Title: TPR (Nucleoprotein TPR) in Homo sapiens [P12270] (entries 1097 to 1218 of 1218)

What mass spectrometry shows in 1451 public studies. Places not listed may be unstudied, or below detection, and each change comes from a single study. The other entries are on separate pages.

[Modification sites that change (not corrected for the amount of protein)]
  S2037 phosphorylation (P12270): vvDD-IL2 vaccinia virus infection vs mock — human PANC-1 pancreatic carcinoma cells — 1.3x higher (n=4)
  S2037 phosphorylation (P12270): okadaic acid vs untreated — human retinal pigment epithelial cells — 1.5x lower (n=3)
  S2047 phosphorylation (P12270): 30 min anti-IgM stimulation vs unstimulated, both with DMSO solvent — human BL-2 Burkitt lymphoma cells — 1.3x higher (n=2)
  S2048 phosphorylation (P12270): hypoxia and glucose deprivation vs normoxia and glucose-replete — human 5637 bladder cancer cells — quantified only in 5637 normoxia (n=3)
  S2048 phosphorylation (P12270): orthochromatic stage vs polychromatophilic stage — FACS-sorted erythroid cells from in vitro differentiation of human CD34+ hematopoietic stem and progenitor cells — 4.8x lower (n=4)
  S2048 phosphorylation (P12270): ionizing irradiation vs untreated, urea lysis — human U2OS osteosarcoma cells — 2.8x lower (n=3)
  S2048 phosphorylation (P12270): ionizing irradiation vs untreated, RNA-Bee lysis — human U2OS osteosarcoma cells — 2.1x lower (n=3)
  S2050 phosphorylation (P12270): ARS-1620 (24 h) vs DMSO — human MIA PaCa-2 pancreatic cancer cells grown in 3D ultra-low adherence culture — 3.9x higher (n=3)
  S2061 phosphorylation (P12270): MRTX1257 (24 h) vs DMSO — human NCI-H358 lung cancer cells — 1.4x lower (n=4)
  S2061 phosphorylation (P12270): DYRK1B-SFB overexpression (doxycycline, 36 h) vs DYRK1B control line — human RPE1 epithelial cells — 2.1x higher (n=2)
  S2155 phosphorylation (P12270): HBSS starvation (1 h) vs fed DMEM — human A549 cells — 3x higher (n=6)
  S2155 phosphorylation (P12270): 30 min anti-IgM stimulation vs unstimulated, both with DMSO solvent — human BL-2 Burkitt lymphoma cells — 2x higher (n=2)
  S2155 phosphorylation (P12270): 10% serum (10 min) vs untreated — human BT-474 cells — 3.8x higher (n=4)
  S2155 phosphorylation (P12270): 10% serum (10 min) vs untreated — human cardiac myocytes (HCM) in culture — 1.5x higher (n=4)
  S2155 phosphorylation (P12270): bFGF (50 ng/ml, 5 min) vs PBS, both with DMSO pretreatment — human D425 medulloblastoma cells — 2.7x higher (n=3)
  S2155 phosphorylation (P12270): bFGF (50 ng/ml, 5 min) vs PBS, both with Prostetin pretreatment — human D425 medulloblastoma cells — 3x higher (n=3)
  S2155 phosphorylation (P12270): 10% serum (10 min) vs untreated — human DLD-1 cells — 3.5x higher (n=4)
  S2155 phosphorylation (P12270): MRTX1257 (24 h) vs DMSO — human NCI-H358 lung cancer cells — 1.4x lower (n=4)
  S2155 phosphorylation (P12270): 10% serum (10 min) vs untreated — human HaCaT cells — 7.1x higher (n=4)
  S2155 phosphorylation (P12270): 10% serum (10 min) vs untreated — human HepG2 cells — 2.8x higher (n=4)
  S2155 phosphorylation (P12270): monkeypox virus infection (12 h) vs mock — human foreskin fibroblast HFF-1 cells — 2.1x higher (n=5)
  S2155 phosphorylation (P12270): monkeypox virus infection (24 h) vs mock — human foreskin fibroblast HFF-1 cells — 1.7x higher (n=5)
  S2155 phosphorylation (P12270): activation for 15 min vs unstimulated — human Jurkat T cells — 2.2x higher (n=3)
  S2155 phosphorylation (P12270): ARS-1620 (6 h) vs DMSO — human MIA PaCa-2 pancreatic cancer cells grown in 3D ultra-low adherence culture — 6.5x lower (n=3)
  S2155 phosphorylation (P12270): 10% serum (10 min) vs untreated — human MIA PaCa-2 cells — 1.6x higher (n=4)
  S2155 phosphorylation (P12270): 10% serum (10 min) vs untreated — human ML-1 cells — 2.1x higher (n=4)
  S2155 phosphorylation (P12270): z-VAD-FMK added to carfilzomib vs carfilzomib alone — human MM.1S multiple myeloma cells — 1.6x lower (n=3)
  S2155 phosphorylation (P12270): lapatinib (24 h) vs DMSO — human OE19 oesophageal adenocarcinoma cells — 1.9x higher (n=3)
  S2155 phosphorylation (P12270): cisplatin for 24 h vs untreated, V5 control cells — human OVCAR5 ovarian cancer cells — 1.7x higher (n=4)
  S2155 phosphorylation (P12270): brigatinib (2.5 µM, 1 h) vs untreated — human OVCAR-8 ovarian cancer cells — 1.7x lower (n=3)
  S2155 phosphorylation (P12270): brigatinib (2.5 µM, 24 h) vs untreated — human OVCAR-8 ovarian cancer cells — 1.6x lower (n=3)
  S2155 phosphorylation (P12270): vvDD-IL2 vaccinia virus infection vs mock — human PANC-1 pancreatic carcinoma cells — 1.3x higher (n=4)
  S2155 phosphorylation (P12270): copanlisib (24 h) vs vehicle control (24 h) — human pancreatic ductal adenocarcinoma cells — 1.9x higher (n=3)
  S2155 phosphorylation (P12270): copanlisib plus subasumstat (24 h) vs vehicle control (24 h) — human pancreatic ductal adenocarcinoma cells — 1.7x higher (n=3)
  S2155 phosphorylation (P12270): USP7 inhibitor (2 h) vs untreated — human retinal pigment epithelial cells — 2x higher (n=3)
  S2155 phosphorylation (P12270): USP7 inhibitor (4 h) vs untreated — human retinal pigment epithelial cells — 2x higher (n=2)
  S2155 phosphorylation (P12270): okadaic acid vs untreated — human retinal pigment epithelial cells — 1.6x higher (n=3)
  S2155 phosphorylation (P12270): DYRK1B-SFB overexpression (doxycycline, 36 h) vs DYRK1B control line — human RPE1 epithelial cells — 1.6x higher (n=2)
  S2155 phosphorylation (P12270): DYRK1A(WT)-SFB overexpression vs parental — human RPE-1 retinal pigment epithelial cells — 1.6x lower (n=4)
  S2155 phosphorylation (P12270): kinase-dead DYRK1A(K188R)-SFB vs wild-type DYRK1A-SFB overexpression — human RPE-1 retinal pigment epithelial cells — 2x higher (n=4)
  S2155 phosphorylation (P12270): differentiated adipocytes (solvent) vs preadipocytes — differentiated human SGBS adipocytes at day 12 vs human SGBS preadipocytes — 1.7x lower (n=4)
  S2155 phosphorylation (P12270): NGF for 10 min vs unstimulated — human SH-SY5Y neuroblastoma cells stably expressing TrkA — 2.8x higher (n=3)
  S2155 phosphorylation (P12270): BDNF for 10 min vs unstimulated — human SH-SY5Y neuroblastoma cells stably expressing TrkB — 12x higher (n=3)
  S2155 phosphorylation (P12270): BDNF for 45 min vs unstimulated — human SH-SY5Y neuroblastoma cells stably expressing TrkB — 11x higher (n=3)
  S2155 phosphorylation (P12270): trametinib pretreatment vs no inhibitor, both stimulated with BDNF for 45 min — human SH-SY5Y neuroblastoma cells stably expressing TrkB — 16x lower (n=3)
  S2155 phosphorylation (P12270): trametinib plus gefitinib pretreatment vs no inhibitor, both stimulated with BDNF for 45 min — human SH-SY5Y neuroblastoma cells stably expressing TrkB — 16x lower (n=3)
  S2155 phosphorylation (P12270): insulin (10 nM, 15 min) vs unstimulated — human SH-SY5Y neuroblastoma cells, serum-starved for 4 h — 2.4x higher (n=5)
  S2155 phosphorylation (P12270): IGF-1 (10 nM, 15 min) vs unstimulated — human SH-SY5Y neuroblastoma cells, serum-starved for 4 h — 2.6x higher (n=6)
  S2155 phosphorylation (P12270): 1Ins analog (10 nM, 15 min) vs unstimulated — human SH-SY5Y neuroblastoma cells, serum-starved for 4 h — 3x higher (n=6)
  S2155 phosphorylation (P12270): SCF (8 min) vs untreated — human skin-derived mast cells cultured from skin — quantified only in SCF 8 min (n=3)
  S2155 phosphorylation (P12270): LB-100 (4 µM, 12 h) vs untreated — human SW-480 colorectal adenocarcinoma cells — 1.7x higher (n=4)
  S2155 phosphorylation (P12270): MRTX1257 (24 h) vs DMSO — human SW837 colorectal cancer cells — 1.4x lower (n=4)
  S2155 phosphorylation (P12270): trametinib (1 µM, 2 h) vs DMSO — human WM239a melanoma cells stably expressing BRAF V600E — 11x lower (n=4)
  S2155 phosphorylation (P12270): 100 nM trametinib (2 h) vs DMSO — human WM239a melanoma cells stably transfected with empty vector — 9.7x lower (n=4)
  S379 phosphorylation (P12270): copanlisib plus subasumstat (24 h) vs vehicle control (24 h) — human pancreatic ductal adenocarcinoma cells — 1.7x higher (n=3)
  S379 phosphorylation (P12270): USP7 inhibitor (4 h) vs untreated — human retinal pigment epithelial cells — 1.3x higher (n=2)
  S379 phosphorylation (P12270): okadaic acid vs untreated — human retinal pigment epithelial cells — 1.3x higher (n=3)
  S631 phosphorylation (P12270): 10% serum (10 min) vs untreated — human DLD-1 cells — 5.4x lower (n=4)
  S632 phosphorylation (P12270): 10% serum (10 min) vs untreated — human HaCaT cells — 32x lower (n=4)
  S632 phosphorylation (P12270): MRTX1257 (24 h) vs DMSO — human MIA PaCa-2 pancreatic cancer cells — 1.5x higher (n=4)
  S646 phosphorylation (P12270): 30 min anti-IgM stimulation vs unstimulated, both with DMSO solvent — human BL-2 Burkitt lymphoma cells — 2.1x higher (n=2)
  S646 phosphorylation (P12270): 10% serum (10 min) vs untreated — human cardiac myocytes (HCM) in culture — 300x higher (n=4)
  S646 phosphorylation (P12270): 10% serum (10 min) vs untreated — human HaCaT cells — 1400x higher (n=4)
  S646 phosphorylation (P12270): 10% serum (10 min) vs untreated — human ML-1 cells — 1.7x higher (n=4)
  S646 phosphorylation (P12270): vvDD-IL2 vaccinia virus infection vs mock — human PANC-1 pancreatic carcinoma cells — 1.9x higher (n=4)
  T1649 phosphorylation (P12270): vvDD-IL2 vaccinia virus infection vs mock — human PANC-1 pancreatic carcinoma cells — 2x lower (n=4)
  T1650 phosphorylation (P12270): 4 days vs 0 min of differentiation — human pluripotent stem cells differentiating into cerebral organoids — 1.5x lower (n=4)
  T1650 phosphorylation (P12270): 8 days vs 0 min of differentiation — human pluripotent stem cells differentiating into cerebral organoids — 1.7x lower (n=4)
  T1677 phosphorylation (P12270): 30 min anti-IgM stimulation vs unstimulated, both with DMSO solvent — human BL-2 Burkitt lymphoma cells — 2.2x lower (n=2)
  T1677 phosphorylation (P12270): MRTX1257 (24 h) vs DMSO — human NCI-H358 lung cancer cells — 1.8x lower (n=4)
  T1677 phosphorylation (P12270): MRTX1257 (24 h) vs DMSO — human MIA PaCa-2 pancreatic cancer cells — 2.2x lower (n=4)
  T1677 phosphorylation (P12270): vvDD-IL2 vaccinia virus infection vs mock — human PANC-1 pancreatic carcinoma cells — 1.6x lower (n=4)
  T1677 phosphorylation (P12270): copanlisib (24 h) vs vehicle control (24 h) — human pancreatic ductal adenocarcinoma cells — 2.1x lower (n=3)
  T1677 phosphorylation (P12270): copanlisib plus subasumstat (24 h) vs vehicle control (24 h) — human pancreatic ductal adenocarcinoma cells — 2x lower (n=3)
  T1677 phosphorylation (P12270): DYRK1B-SFB overexpression (doxycycline, 36 h) vs DYRK1B control line — human RPE1 epithelial cells — 6x lower (n=2)
  T1677 phosphorylation (P12270): 4 days vs 0 min of differentiation — human pluripotent stem cells differentiating into cerebral organoids — 1.8x lower (n=4)
  T1677 phosphorylation (P12270): 8 days vs 0 min of differentiation — human pluripotent stem cells differentiating into cerebral organoids — 1.9x lower (n=4)
  T1677 phosphorylation (P12270): MRTX1257 (24 h) vs DMSO — human SW837 colorectal cancer cells — 1.4x lower (n=4)
  T1692 phosphorylation (P12270): LB-100 (4 µM, 12 h) vs untreated — human SW-480 colorectal adenocarcinoma cells — 3.6x higher (n=4)
  T1850 phosphorylation (P12270): copanlisib plus subasumstat (24 h) vs vehicle control (24 h) — human pancreatic ductal adenocarcinoma cells — 1.5x higher (n=3)
  T2116 phosphorylation (P12270): 30 min anti-IgM stimulation vs unstimulated, both with DMSO solvent — human BL-2 Burkitt lymphoma cells — 1.4x higher (n=2)
  T2116 phosphorylation (P12270): 10% serum (10 min) vs untreated — human BT-474 cells — 7.4x higher (n=4)
  T2116 phosphorylation (P12270): bFGF (50 ng/ml, 5 min) vs PBS, both with DMSO pretreatment — human D425 medulloblastoma cells — 2.9x higher (n=3)
  T2116 phosphorylation (P12270): bFGF (50 ng/ml, 5 min) vs PBS, both with Prostetin pretreatment — human D425 medulloblastoma cells — 3.8x higher (n=3)
  T2116 phosphorylation (P12270): 10% serum (10 min) vs untreated — human DLD-1 cells — 7.7x higher (n=4)
  T2116 phosphorylation (P12270): 10% serum (10 min) vs untreated — human HaCaT cells — 22x higher (n=4)
  T2116 phosphorylation (P12270): 10% serum (10 min) vs untreated — human HepG2 cells — 6.8x higher (n=4)
  T2116 phosphorylation (P12270): 10% serum (10 min) vs untreated — human ML-1 cells — 4.8x higher (n=4)
  T2116 phosphorylation (P12270): copanlisib plus subasumstat (24 h) vs vehicle control (24 h) — human pancreatic ductal adenocarcinoma cells — 2x higher (n=3)
  T2116 phosphorylation (P12270): DYRK1A(WT)-SFB overexpression vs parental — human RPE-1 retinal pigment epithelial cells — 3.1x lower (n=4)
  T2116 phosphorylation (P12270): kinase-dead DYRK1A(K188R)-SFB vs wild-type DYRK1A-SFB overexpression — human RPE-1 retinal pigment epithelial cells — 4.7x higher (n=4)
  T2116 phosphorylation (P12270): NGF for 10 min vs unstimulated — human SH-SY5Y neuroblastoma cells stably expressing TrkA — 3.7x higher (n=3)
  T2116 phosphorylation (P12270): 1Ins analog (10 nM, 15 min) vs unstimulated — human SH-SY5Y neuroblastoma cells, serum-starved for 4 h — quantified only in 1Ins analog (n=6)
  T2116 phosphorylation (P12270): trametinib (1 µM, 2 h) vs DMSO — human WM239a melanoma cells stably expressing BRAF V600E — 34x lower (n=4)
  T2137 phosphorylation (P12270): HBSS starvation (1 h) vs fed DMEM — human A549 cells — 5.1x higher (n=6)
  T2137 phosphorylation (P12270): 10% serum (10 min) vs untreated — human BT-474 cells — 4.5x higher (n=4)
  T2137 phosphorylation (P12270): bFGF (50 ng/ml, 5 min) vs PBS, both with DMSO pretreatment — human D425 medulloblastoma cells — 1.3x higher (n=3)
  T2137 phosphorylation (P12270): bFGF (50 ng/ml, 5 min) vs PBS, both with Prostetin pretreatment — human D425 medulloblastoma cells — 1.4x higher (n=3)
  T2137 phosphorylation (P12270): 10% serum (10 min) vs untreated — human DLD-1 cells — 11x higher (n=4)
  T2137 phosphorylation (P12270): MRTX1257 (24 h) vs DMSO — human NCI-H358 lung cancer cells — 1.5x lower (n=4)
  T2137 phosphorylation (P12270): 10% serum (10 min) vs untreated — human HaCaT cells — 38x higher (n=4)
  T2137 phosphorylation (P12270): 10% serum (10 min) vs untreated — human HepG2 cells — 5.5x higher (n=4)
  T2137 phosphorylation (P12270): MRTX1257 (24 h) vs DMSO — human MIA PaCa-2 pancreatic cancer cells — 1.4x lower (n=4)
  T2137 phosphorylation (P12270): 10% serum (10 min) vs untreated — human ML-1 cells — 3.2x higher (n=4)
  T2137 phosphorylation (P12270): DYRK1A(WT)-SFB overexpression vs parental — human RPE-1 retinal pigment epithelial cells — 2.2x lower (n=4)
  T2137 phosphorylation (P12270): kinase-dead DYRK1A(K188R)-SFB vs wild-type DYRK1A-SFB overexpression — human RPE-1 retinal pigment epithelial cells — 3x higher (n=4)
  T2137 phosphorylation (P12270): 2 µM rosiglitazone vs solvent control — differentiated human SGBS adipocytes at day 12 — 2.5x higher (n=4)
  T2137 phosphorylation (P12270): differentiated adipocytes (solvent) vs preadipocytes — differentiated human SGBS adipocytes at day 12 vs human SGBS preadipocytes — 8.3x lower (n=4)
  T2137 phosphorylation (P12270): SCF (8 min) vs untreated — human skin-derived mast cells cultured from skin — quantified only in SCF 8 min (n=3)
  T2137 phosphorylation (P12270): SCF (30 min) vs untreated — human skin-derived mast cells cultured from skin — quantified only in SCF 30 min (n=3)
  T2137 phosphorylation (P12270): SCF (8 min) vs untreated — human skin-derived mast cells cultured from foreskin tissue — quantified only in SCF 8 min (n=3)
  T2137 phosphorylation (P12270): SCF (30 min) vs untreated — human skin-derived mast cells cultured from foreskin tissue — quantified only in SCF 30 min (n=3)
  T2137 phosphorylation (P12270): LB-100 (4 µM, 12 h) vs untreated — human SW-480 colorectal adenocarcinoma cells — 3.6x higher (n=4)
  T2137 phosphorylation (P12270): trametinib (1 µM, 2 h) vs DMSO — human WM239a melanoma cells stably expressing BRAF V600E — 22x lower (n=4)
  T2146 phosphorylation (P12270): 2 µM rosiglitazone vs solvent control — differentiated human SGBS adipocytes at day 12 — quantified only in solvent (n=4)
  T2146 phosphorylation (P12270): differentiated adipocytes (solvent) vs preadipocytes — differentiated human SGBS adipocytes at day 12 vs human SGBS preadipocytes — 2.9x lower (n=4)
  T641 phosphorylation (P12270): 10% serum (10 min) vs untreated — human ML-1 cells — 67x lower (n=4)
  T653 phosphorylation (P12270): 10% serum (10 min) vs untreated — human DLD-1 cells — 1.6x higher (n=4)
  T653 phosphorylation (P12270): 10% serum (10 min) vs untreated — human ML-1 cells — 1.6x higher (n=4)
  T653 phosphorylation (P12270): DYRK1A(WT)-SFB overexpression vs parental — human RPE-1 retinal pigment epithelial cells — 2.5x higher (n=4)
  T653 phosphorylation (P12270): kinase-dead DYRK1A(K188R)-SFB vs wild-type DYRK1A-SFB overexpression — human RPE-1 retinal pigment epithelial cells — 2.7x lower (n=4)
  Y2194 phosphorylation (P12270): 1Ins analog (10 nM, 15 min) vs unstimulated — human SH-SY5Y neuroblastoma cells, serum-starved for 4 h — 2.4x higher (n=6)